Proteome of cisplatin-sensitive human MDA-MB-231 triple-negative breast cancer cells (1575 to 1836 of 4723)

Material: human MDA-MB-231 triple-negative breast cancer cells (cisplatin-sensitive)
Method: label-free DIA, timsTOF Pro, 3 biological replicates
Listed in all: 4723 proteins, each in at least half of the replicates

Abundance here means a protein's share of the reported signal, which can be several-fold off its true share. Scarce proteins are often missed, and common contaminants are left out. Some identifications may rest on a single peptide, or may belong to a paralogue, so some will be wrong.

Microtubule-actin cross-linking factor 1, isoforms 1/2/3/4/5 (MACF1) [Q9UPN3]: 89 ppm; Oxysterol-binding protein 2 (OSBP2) [Q969R2]: 89 ppm; Glycogen [starch] synthase, muscle (GYS1) [P13807]: 89 ppm; Ribosome biogenesis protein WDR12 (WDR12) [Q9GZL7]: 89 ppm; Something about silencing protein 10 (UTP3) [Q9NQZ2]: 89 ppm; Transmembrane protein 106B (TMEM106B) [Q9NUM4]: 89 ppm; Sterol carrier protein 2 (SCP2) [P22307]: 89 ppm; SAFB-like transcription modulator (SLTM) [Q9NWH9]: 89 ppm; Mitochondrial carnitine/acylcarnitine carrier protein (SLC25A20) [O43772]: 89 ppm; Ras-related protein Ral-A (RALA) [P11233]: 89 ppm; Phosphoglucomutase-1 (PGM1) [P36871]: 88 ppm; ER membrane protein complex subunit 2 (EMC2) [Q15006]: 88 ppm; Ribose-5-phosphate isomerase (RPIA) [P49247]: 88 ppm; Vacuole membrane protein 1 (VMP1) [Q96GC9]: 88 ppm; Formin-like protein 3 (FMNL3) [Q8IVF7]: 88 ppm; SH3 and PX domain-containing protein 2B (SH3PXD2B) [A1X283]: 88 ppm; Pyrroline-5-carboxylate reductase 1, mitochondrial (PYCR1) [P32322]: 88 ppm; Reticulocalbin-2 (RCN2) [Q14257]: 88 ppm; Integrin alpha-5 (ITGA5) [P08648]: 88 ppm; Sulfite oxidase, mitochondrial (SUOX) [P51687]: 88 ppm; Sideroflexin-3 (SFXN3) [Q9BWM7]: 88 ppm; Synaptobrevin homolog YKT6 (YKT6) [O15498]: 88 ppm; Ubiquitin-like modifier-activating enzyme 6 (UBA6) [A0AVT1]: 88 ppm.
Thioredoxin reductase 1, cytoplasmic (TXNRD1) [Q16881]: 87 ppm; Pachytene checkpoint protein 2 homolog (TRIP13) [Q15645]: 87 ppm; Cytoplasmic dynein 1 light intermediate chain 2 (DYNC1LI2) [O43237]: 87 ppm; U4/U6.U5 tri-snRNP-associated protein 1 (SART1) [O43290]: 87 ppm; Nuclear cap-binding protein subunit 1 (NCBP1) [Q09161]: 87 ppm; Na(+)/H(+) exchange regulatory cofactor NHE-RF1 (NHERF1) [O14745]: 87 ppm; RNA-binding protein PNO1 (PNO1) [Q9NRX1]: 87 ppm; Survival of motor neuron-related-splicing factor 30 (SMNDC1) [O75940]: 87 ppm; Sperm-associated antigen 7 (SPAG7) [O75391]: 87 ppm; GTP:AMP phosphotransferase AK3, mitochondrial (AK3) [Q9UIJ7]: 87 ppm; Carboxypeptidase D (CPD) [O75976]: 87 ppm; Calcium load-activated calcium channel (TMCO1) [Q9UM00]: 87 ppm; Phosphatidylinositol-binding clathrin assembly protein (PICALM) [Q13492]: 87 ppm; Aldehyde dehydrogenase 1A1 (ALDH1A1) [P00352]: 87 ppm; Neuroplastin (NPTN) [Q9Y639]: 87 ppm; Nuclear transcription factor Y subunit beta (NFYB) [P25208]: 87 ppm; ATPase family AAA domain-containing protein 3B (ATAD3B) [Q5T9A4]: 86 ppm; CLIP-associating protein 2 (CLASP2) [O75122]: 86 ppm; Serine/threonine-protein phosphatase PP1-beta catalytic subunit (PPP1CB) [P62140]: 86 ppm; Gem-associated protein 5 (GEMIN5) [Q8TEQ6]: 86 ppm; Histone chaperone ASF1A (ASF1A) [Q9Y294]: 86 ppm; Ribosome biogenesis protein BRX1 homolog (BRIX1) [Q8TDN6]: 86 ppm; WD repeat-containing protein 5 (WDR5) [P61964]: 86 ppm.
Chondroitin sulfate proteoglycan 4 (CSPG4) [Q6UVK1]: 86 ppm; Protein 4.1 (EPB41) [P11171]: 86 ppm; Long-chain-fatty-acid--CoA ligase 1 (ACSL1) [P33121]: 86 ppm; Short/branched chain specific acyl-CoA dehydrogenase, mitochondrial (ACADSB) [P45954]: 86 ppm; NADH-cytochrome b5 reductase 3 (CYB5R3) [P00387]: 86 ppm; Small nuclear ribonucleoprotein E (SNRPE) [P62304]: 86 ppm; WW domain-binding protein 2 (WBP2) [Q969T9]: 86 ppm; Myeloid cell nuclear differentiation antigen (MNDA) [P41218]: 86 ppm; Annexin A11 (ANXA11) [P50995]: 86 ppm; Caveolin-1 (CAV1) [Q03135]: 86 ppm; Hepatocyte growth factor-regulated tyrosine kinase substrate (HGS) [O14964]: 86 ppm; Transmembrane emp24 domain-containing protein 5 (TMED5) [Q9Y3A6]: 85 ppm; Importin-8 (IPO8) [O15397]: 85 ppm; 182 kDa tankyrase-1-binding protein (TNKS1BP1) [Q9C0C2]: 85 ppm; OCIA domain-containing protein 1 (OCIAD1) [Q9NX40]: 85 ppm; Protein Red (IK) [Q13123]: 85 ppm; Guanine nucleotide-binding protein G(q) subunit alpha (GNAQ) [P50148]: 85 ppm; E3 ubiquitin-protein ligase TRIM47 (TRIM47) [Q96LD4]: 85 ppm; Plasma membrane calcium-transporting ATPase 1 (ATP2B1) [P20020]: 85 ppm; Eukaryotic translation initiation factor 2A (EIF2A) [Q9BY44]: 84 ppm; Transcriptional activator protein Pur-alpha (PURA) [Q00577]: 84 ppm; Glyoxylate reductase/hydroxypyruvate reductase (GRHPR) [Q9UBQ7]: 84 ppm; ORM1-like protein 1 (ORMDL1) [Q9P0S3]: 84 ppm.
Immunoglobulin-binding protein 1 (IGBP1) [P78318]: 84 ppm; Melanoma-associated antigen D2 (MAGED2) [Q9UNF1]: 84 ppm; Aminopeptidase B (RNPEP) [Q9H4A4]: 84 ppm; DnaJ homolog subfamily C member 3 (DNAJC3) [Q13217]: 84 ppm; Cilia- and flagella-associated protein 418 (CFAP418) [Q96NL8]: 84 ppm; RRP12-like protein (RRP12) [Q5JTH9]: 84 ppm; Napsin-A (NAPSA) [O96009]: 83 ppm; Cytochrome c oxidase assembly factor 3 homolog, mitochondrial (COA3) [Q9Y2R0]: 83 ppm; NADH dehydrogenase [ubiquinone] iron-sulfur protein 8, mitochondrial (NDUFS8) [O00217]: 83 ppm; Protein phosphatase 1 regulatory subunit 12A (PPP1R12A) [O14974]: 83 ppm; Sorting nexin-18 (SNX18) [Q96RF0]: 83 ppm; ATP-dependent RNA helicase DDX54 (DDX54) [Q8TDD1]: 83 ppm; NFU1 iron-sulfur cluster scaffold homolog, mitochondrial (NFU1) [Q9UMS0]: 83 ppm; Sister chromatid cohesion protein PDS5 homolog B (PDS5B) [Q9NTI5]: 83 ppm; Segment polarity protein dishevelled homolog DVL-2 (DVL2) [O14641]: 83 ppm; Derlin-2 (DERL2) [Q9GZP9]: 83 ppm; Metaxin-2 (MTX2) [O75431]: 83 ppm; Pyruvate dehydrogenase protein X component, mitochondrial (PDHX) [O00330]: 83 ppm; Cyclin-dependent kinase 11B (CDK11B/CDK11A) [P21127]: 82 ppm; Signal recognition particle subunit SRP72 (SRP72) [O76094]: 82 ppm; Ribosome maturation protein SBDS (SBDS) [Q9Y3A5]: 82 ppm; Ras-related GTP-binding protein C (RRAGC) [Q9HB90]: 82 ppm; CCAAT/enhancer-binding protein beta (CEBPB) [P17676]: 82 ppm.
ADP-ribosylation factor GTPase-activating protein 3 (ARFGAP3) [Q9NP61]: 82 ppm; MICOS complex subunit MIC26 (APOO) [Q9BUR5]: 82 ppm; Translation initiation factor eIF2B subunit delta (EIF2B4) [Q9UI10]: 82 ppm; Glycerol kinase (GK) [P32189]: 82 ppm; SRSF protein kinase 1 (SRPK1) [Q96SB4]: 82 ppm; Charged multivesicular body protein 2a (CHMP2A) [O43633]: 82 ppm; Ribosome production factor 2 homolog (RPF2) [Q9H7B2]: 82 ppm; Nucleoporin Nup43 (NUP43) [Q8NFH3]: 82 ppm; Phosducin-like protein (PDCL) [Q13371]: 82 ppm; Translin-associated protein X (TSNAX) [Q99598]: 82 ppm; Small ribosomal subunit protein bS1m (MRPS28) [Q9Y2Q9]: 81 ppm; Ubiquinone biosynthesis protein COQ9, mitochondrial (COQ9) [O75208]: 81 ppm; ATP synthase peripheral stalk subunit d, mitochondrial (ATP5PD) [O75947]: 81 ppm; Nuclear pore complex protein Nup205 (NUP205) [Q92621]: 81 ppm; Ephrin type-A receptor 2 (EPHA2) [P29317]: 81 ppm; Tripeptidyl-peptidase 1 (TPP1) [O14773]: 81 ppm; Choline-phosphate cytidylyltransferase A (PCYT1A) [P49585]: 81 ppm; Complex I assembly factor ACAD9, mitochondrial (ACAD9) [Q9H845]: 81 ppm; Ubiquitin-like domain-containing CTD phosphatase 1 (UBLCP1) [Q8WVY7]: 81 ppm; Inositol 1,4,5-trisphosphate-gated calcium channel ITPR3 (ITPR3) [Q14573]: 81 ppm; CYFIP-related Rac1 interactor B (CYRIB) [Q9NUQ9]: 81 ppm; Mortality factor 4-like protein 2 (MORF4L2) [Q15014]: 81 ppm; Deoxynucleoside triphosphate triphosphohydrolase SAMHD1 (SAMHD1) [Q9Y3Z3]: 81 ppm.
Zinc finger CCCH domain-containing protein 15 (ZC3H15) [Q8WU90]: 80 ppm; ATP-dependent clpX-like chaperone, mitochondrial (CLPX) [O76031]: 80 ppm; BRO1 domain-containing protein BROX (BROX) [Q5VW32]: 80 ppm; Switch-associated protein 70 (SWAP70) [Q9UH65]: 80 ppm; Tumor susceptibility gene 101 protein (TSG101) [Q99816]: 80 ppm; Protein canopy homolog 3 (CNPY3) [Q9BT09]: 80 ppm; Ubiquitin carboxyl-terminal hydrolase 4 (USP4) [Q13107]: 80 ppm; Core-binding factor subunit beta (CBFB) [Q13951]: 80 ppm; Chromosome-associated kinesin KIF4A (KIF4A) [O95239]: 80 ppm; Septin-8 (SEPTIN8) [Q92599]: 80 ppm; Cleavage stimulation factor subunit 3 (CSTF3) [Q12996]: 80 ppm; NADH dehydrogenase [ubiquinone] 1 beta subcomplex subunit 8, mitochondrial (NDUFB8) [O95169]: 80 ppm; Protein PRRC2A (PRRC2A) [P48634]: 80 ppm; cAMP-regulated phosphoprotein 19 (ARPP19) [P56211]: 80 ppm; Ran-binding protein 3 (RANBP3) [Q9H6Z4]: 80 ppm; Geranylgeranyl transferase type-1 subunit beta (PGGT1B) [P53609]: 80 ppm; Peptidyl-prolyl cis-trans isomerase-like 1 (PPIL1) [Q9Y3C6]: 80 ppm; Twinfilin-1 (TWF1) [Q12792]: 79 ppm; Endoplasmic reticulum transmembrane helix translocase (ATP13A1) [Q9HD20]: 79 ppm; Perilipin-2 (PLIN2) [Q99541]: 79 ppm; Holocytochrome c-type synthase (HCCS) [P53701]: 79 ppm; Arginine and glutamate-rich protein 1 (ARGLU1) [Q9NWB6]: 79 ppm; Protein O-glucosyltransferase 2 (POGLUT2) [Q6UW63]: 79 ppm.
Flotillin-2 (FLOT2) [Q14254]: 79 ppm; Microfibrillar-associated protein 1 (MFAP1) [P55081]: 79 ppm; Ras-related protein Rab-9A (RAB9A) [P51151]: 79 ppm; DnaJ homolog subfamily B member 4 (DNAJB4) [Q9UDY4]: 79 ppm; NAD(P) transhydrogenase, mitochondrial (NNT) [Q13423]: 79 ppm; Caspase-7 (CASP7) [P55210]: 79 ppm; Heterogeneous nuclear ribonucleoprotein U-like protein 1 (HNRNPUL1) [Q9BUJ2]: 79 ppm; U1 small nuclear ribonucleoprotein C (SNRPC) [P09234]: 79 ppm; Cullin-5 (CUL5) [Q93034]: 79 ppm; Heat shock 70 kDa protein 1A (HSPA1A/HSPA1B) [P0DMV8]: 79 ppm; Ubiquitin carboxyl-terminal hydrolase isozyme L3 (UCHL3) [P15374]: 79 ppm; Striatin-interacting protein 1 (STRIP1) [Q5VSL9]: 79 ppm; Insulin-like growth factor 2 mRNA-binding protein 3 (IGF2BP3) [O00425]: 79 ppm; Mitochondrial import receptor subunit TOM40 homolog (TOMM40) [O96008]: 79 ppm; Rab3 GTPase-activating protein non-catalytic subunit (RAB3GAP2) [Q9H2M9]: 79 ppm; Peptidyl-prolyl cis-trans isomerase FKBP9 (FKBP9) [O95302]: 79 ppm; Trafficking protein particle complex subunit 3 (TRAPPC3) [O43617]: 78 ppm; Protein NipSnap homolog 2 (NIPSNAP2) [O75323]: 78 ppm; Molybdopterin synthase sulfur carrier subunit (MOCS2) [O96033]: 78 ppm; Voltage-gated potassium channel subunit beta-2 (KCNAB2) [Q13303]: 78 ppm; SPARC (SPARC) [P09486]: 78 ppm; BOS complex subunit NOMO3 (NOMO3/NOMO1/NOMO2) [P69849]: 78 ppm; Splicing factor 3B subunit 5 (SF3B5) [Q9BWJ5]: 78 ppm.
Actin-binding protein WASF2 (WASF2) [Q9Y6W5]: 78 ppm; N-terminal kinase-like protein (SCYL1) [Q96KG9]: 78 ppm; Pumilio homolog 1 (PUM1) [Q14671]: 78 ppm; Unconventional myosin-Va (MYO5A) [Q9Y4I1]: 78 ppm; Glutathione S-transferase LANCL1 (LANCL1) [O43813]: 77 ppm; NADH dehydrogenase [ubiquinone] 1 alpha subcomplex subunit 7 (NDUFA7) [O95182]: 77 ppm; Casein kinase II subunit alpha' (CSNK2A2) [P19784]: 77 ppm; 1-acyl-sn-glycerol-3-phosphate acyltransferase delta (AGPAT4) [Q9NRZ5]: 77 ppm; Ethanolamine-phosphate cytidylyltransferase (PCYT2) [Q99447]: 77 ppm; Guanine nucleotide exchange factor MSS4 (RABIF) [P47224]: 77 ppm; Ubiquitin-protein ligase E3C (UBE3C) [Q15386]: 77 ppm; Maspardin (SPG21) [Q9NZD8]: 77 ppm; H(+)/Cl(-) exchange transporter 5 (CLCN5) [P51795]: 77 ppm; Carbonyl reductase [NADPH] 1 (CBR1) [P16152]: 77 ppm; Proteasome activator complex subunit 2 (PSME2) [Q9UL46]: 77 ppm; Pyridoxal-dependent decarboxylase domain-containing protein 1 (PDXDC1) [Q6P996]: 77 ppm; Protein IWS1 homolog (IWS1) [Q96ST2]: 77 ppm; ATP-dependent RNA helicase DHX29 (DHX29) [Q7Z478]: 77 ppm; Exosome complex component MTR3 (EXOSC6) [Q5RKV6]: 76 ppm; Liprin-beta-1 (PPFIBP1) [Q86W92]: 76 ppm; Protein AHNAK2 (AHNAK2) [Q8IVF2]: 76 ppm; Anaphase-promoting complex subunit 4 (ANAPC4) [Q9UJX5]: 76 ppm; Enolase-phosphatase E1 (ENOPH1) [Q9UHY7]: 76 ppm.
BOS complex subunit TMEM147 (TMEM147) [Q9BVK8]: 76 ppm; Syntaxin-7 (STX7) [O15400]: 76 ppm; Translocation protein SEC63 homolog (SEC63) [Q9UGP8]: 76 ppm; UDP-N-acetylglucosamine transferase subunit ALG13 (ALG13) [Q9NP73]: 76 ppm; Apoptosis-inducing factor 3 (AIFM3) [Q96NN9]: 76 ppm; Casein kinase I isoform alpha (CSNK1A1) [P48729]: 76 ppm; Nuclear pore complex protein Nup214 (NUP214) [P35658]: 76 ppm; Nuclear pore complex protein Nup155 (NUP155) [O75694]: 76 ppm; Electrogenic aspartate/glutamate antiporter SLC25A13, mitochondrial (SLC25A13) [Q9UJS0]: 76 ppm; Exosome complex component CSL4 (EXOSC1) [Q9Y3B2]: 76 ppm; Ubiquitin carboxyl-terminal hydrolase 39 (USP39) [Q53GS9]: 76 ppm; Exosome RNA helicase MTR4 (MTREX) [P42285]: 76 ppm; Large neutral amino acids transporter small subunit 1 (SLC7A5) [Q01650]: 76 ppm; Heat shock 70 kDa protein 4L (HSPA4L) [O95757]: 75 ppm; Guanine nucleotide-binding protein G(I)/G(S)/G(O) subunit gamma-12 (GNG12) [Q9UBI6]: 75 ppm; AP-3 complex subunit sigma-1 (AP3S1) [Q92572]: 75 ppm; NADH dehydrogenase [ubiquinone] 1 alpha subcomplex subunit 5 (NDUFA5) [Q16718]: 75 ppm; Translation initiation factor eIF2B subunit epsilon (EIF2B5) [Q13144]: 75 ppm; Transmembrane protein 87A (TMEM87A) [Q8NBN3]: 75 ppm; RRP15-like protein (RRP15) [Q9Y3B9]: 75 ppm; Exosome complex component RRP45 (EXOSC9) [Q06265]: 75 ppm; Surfeit locus protein 4 (SURF4) [O15260]: 75 ppm; Vacuolar ATPase assembly integral membrane protein VMA21 (VMA21) [Q3ZAQ7]: 75 ppm.
Secernin-2 (SCRN2) [Q96FV2]: 75 ppm; Dynactin subunit 5 (DCTN5) [Q9BTE1]: 74 ppm; NADH dehydrogenase [ubiquinone] 1 alpha subcomplex assembly factor 3 (NDUFAF3) [Q9BU61]: 74 ppm; Leucine zipper transcription factor-like protein 1 (LZTFL1) [Q9NQ48]: 74 ppm; Hydroxymethylglutaryl-CoA lyase, mitochondrial (HMGCL) [P35914]: 74 ppm; Dynamin-3 (DNM3) [Q9UQ16]: 74 ppm; Protein farnesyltransferase/geranylgeranyltransferase type-1 subunit alpha (FNTA) [P49354]: 74 ppm; NADH dehydrogenase [ubiquinone] 1 alpha subcomplex subunit 13 (NDUFA13) [Q9P0J0]: 74 ppm; FMR1-interacting protein NUFIP2 (NUFIP2) [Q7Z417]: 74 ppm; Probable cytosolic iron-sulfur protein assembly protein CIAO1 (CIAO1) [O76071]: 74 ppm; CUGBP Elav-like family member 1 (CELF1) [Q92879]: 74 ppm; Receptor expression-enhancing protein 5 (REEP5) [Q00765]: 74 ppm; Phospholipid scramblase 1 (PLSCR1) [O15162]: 74 ppm; Dolichol-phosphate mannosyltransferase subunit 1 (DPM1) [O60762]: 74 ppm; Probable ATP-dependent RNA helicase DDX47 (DDX47) [Q9H0S4]: 74 ppm; Regulation of nuclear pre-mRNA domain-containing protein 1B (RPRD1B) [Q9NQG5]: 74 ppm; Geranylgeranyl transferase type-2 subunit beta (RABGGTB) [P53611]: 74 ppm; ADP-ribosylation factor-like protein 6-interacting protein 1 (ARL6IP1) [Q15041]: 74 ppm; Stromal membrane-associated protein 1 (SMAP1) [Q8IYB5]: 74 ppm; Protein-glutamine gamma-glutamyltransferase 2 (TGM2) [P21980]: 74 ppm; Charged multivesicular body protein 1a (CHMP1A) [Q9HD42]: 74 ppm; Endoplasmic reticulum metallopeptidase 1 (ERMP1) [Q7Z2K6]: 74 ppm; Calcium-regulated heat-stable protein 1 (CARHSP1) [Q9Y2V2]: 73 ppm.
V-type proton ATPase subunit D (ATP6V1D) [Q9Y5K8]: 73 ppm; Putative WASP homolog-associated protein with actin, membranes and microtubules-like protein 1 (WHAMMP3) [Q1A5X7]: 73 ppm; NAD-dependent malic enzyme, mitochondrial (ME2) [P23368]: 73 ppm; Heterogeneous nuclear ribonucleoprotein H3 (HNRNPH3) [P31942]: 73 ppm; WD repeat-containing protein 82 (WDR82) [Q6UXN9]: 73 ppm; Extended synaptotagmin-2 (ESYT2) [A0FGR8]: 73 ppm; Alpha-galactosidase A (GLA) [P06280]: 73 ppm; Cilia- and flagella-associated protein 20 (CFAP20) [Q9Y6A4]: 73 ppm; rRNA-processing protein FCF1 homolog (FCF1) [Q9Y324]: 73 ppm; CAP-Gly domain-containing linker protein 1 (CLIP1) [P30622]: 73 ppm; Serine/threonine-protein phosphatase 6 catalytic subunit (PPP6C) [O00743]: 73 ppm; Mitochondrial import inner membrane translocase subunit TIM16 (PAM16) [Q9Y3D7]: 73 ppm; Muscleblind-like protein 2 (MBNL2) [Q5VZF2]: 73 ppm; Peroxisomal membrane protein PEX14 (PEX14) [O75381]: 73 ppm; Serine protease HTRA1 (HTRA1) [Q92743]: 73 ppm; Type 2 phosphatidylinositol 4,5-bisphosphate 4-phosphatase (PIP4P2) [Q8N4L2]: 73 ppm; Signal transducer and activator of transcription 5A (STAT5A) [P42229]: 73 ppm; Protein unc-45 homolog A (UNC45A) [Q9H3U1]: 73 ppm; IST1 homolog (IST1) [P53990]: 73 ppm; Nuclear transcription factor Y subunit gamma (NFYC) [Q13952]: 72 ppm; Fructose-bisphosphate aldolase C (ALDOC) [P09972]: 72 ppm; Carnitine O-palmitoyltransferase 2, mitochondrial (CPT2) [P23786]: 72 ppm; Gamma-aminobutyric acid receptor-associated protein-like 2 (GABARAPL2) [P60520]: 72 ppm.
Small ribosomal subunit protein mS23 (MRPS23) [Q9Y3D9]: 72 ppm; Ribosome biogenesis protein BMS1 homolog (BMS1) [Q14692]: 72 ppm; Serine incorporator 1 (SERINC1) [Q9NRX5]: 72 ppm; Angiotensinogen (AGT) [P01019]: 72 ppm; Enoyl-CoA hydratase, mitochondrial (ECHS1) [P30084]: 72 ppm; Protein MIX23 (MIX23) [Q4VC31]: 72 ppm; RNA-binding motif, single-stranded-interacting protein 2 (RBMS2) [Q15434]: 72 ppm; Deoxycytidine kinase (DCK) [P27707]: 72 ppm; Lysosome membrane protein 2 (SCARB2) [Q14108]: 71 ppm.